== Centrosomal protein of 104 kDa (CEP104) in Homo sapiens ==

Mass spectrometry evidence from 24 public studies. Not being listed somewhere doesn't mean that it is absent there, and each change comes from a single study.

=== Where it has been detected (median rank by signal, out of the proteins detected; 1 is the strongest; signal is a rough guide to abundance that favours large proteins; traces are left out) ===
OPM-2 cells | no. 3100 of 8100 (1 study)
LP-1 cells | no. 3500 of 8100 (1 study)
MM.1S cells | no. 3400 of 6900 (2 studies, 2200 to 4500)
bronchoalveolar lavage fluid | no. 2900 of 4600 (1 study)
germinal vesicle oocytes | no. 3500 of 6000 (1 study)
2-cell embryo | no. 3600 of 6100 (1 study)
JJN-3 cells | no. 4400 of 8400 (1 study)
HEK293 cells | no. 4600 of 8700 (3 studies, 2300 to 5400)
NCI-H929 cells | no. 4700 of 8500 (1 study)
renal proximal tubular epithelial cells | no. 4900 of 7500 (1 study)
renal proximal tubular epithelial cells (Homo sapiens with BK polyomavirus) | no. 5000 of 7500 (1 study)
T-REx-293 cells | no. 5500 of 8900 (1 study)
urothelial cells (Homo sapiens with BK polyomavirus) | no. 5100 of 7500 (1 study)
IMR-90 cells | no. 5600 of 8800 (1 study)
Jurkat cells | no. 5400 of 7700 (1 study)
NALM-6 cells | no. 5600 of 8100 (1 study)

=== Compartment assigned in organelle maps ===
cytosol | NCI-H2009 cells
microtubule cytoskeleton | HEK293 cells

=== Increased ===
cultured human cells; covalent PIN1 inhibitor CL41 vs DMSO: 1.6× (n=2)
H9 human embryonic stem cells differentiating into induced neurons by NGN2 induction; day 1 vs day 0 of neuronal differentiation: 1.6× (n=2)
human OPM2 multiple myeloma cells; 3 nM carfilzomib (16 h) vs DMSO: 1.5× (n=3)
human PC3 prostate cancer cells vs human RWPE-1 benign prostate epithelial cells; PC3 prostate cancer cells vs benign RWPE-1 cells, both in MEM: quantified only in PC3 (n=3)

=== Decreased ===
3D spheroids of primary human hepatocytes; serum-free substitute vs fetal bovine serum at seeding, 3 weeks culture: 1.5× (n=4)
human hiPSC-derived Ngn2-induced neurons vs human hiPSCs; Ngn2-induced neurons (18 days) vs hiPSCs: 3.9× (n=2)
H9 human embryonic stem cells differentiating into induced neurons by NGN2 induction; day 4 vs day 0 of neuronal differentiation: 1.4× (n=2)
human iPSC-derived endothelial cells vs human induced pluripotent stem cells; iPSC-derived endothelial cells (day 21) vs undifferentiated iPSCs: 2.2× (n=3)
human MM.1S multiple myeloma cells; E14 (1 µM, 18 h) vs DMSO: 2× (n=4)

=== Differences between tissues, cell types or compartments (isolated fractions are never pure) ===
Homo sapiens; HUVECs vs iPSCs: 2.3× lower (n=3)

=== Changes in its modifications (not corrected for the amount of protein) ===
S357 phosphorylation (O60308): human ML-1 cells; 10% serum (10 min) vs untreated: 2× higher (n=4)